**Candida albicans GLO1 (Lactoylglutathione lyase) [Q5ABB2]**

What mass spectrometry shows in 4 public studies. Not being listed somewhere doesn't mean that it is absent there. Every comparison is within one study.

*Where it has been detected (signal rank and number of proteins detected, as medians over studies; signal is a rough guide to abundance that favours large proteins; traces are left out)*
- cultured cells; #620 of 3600 (3 studies, 220 to 1900)
- bone marrow-derived macrophages (Mus musculus with Candida albicans); #2900 of 9300 (1 study)

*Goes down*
- Candida albicans SC5314 cells | Spider medium vs YNB minimal medium | 2.4-fold (n=4)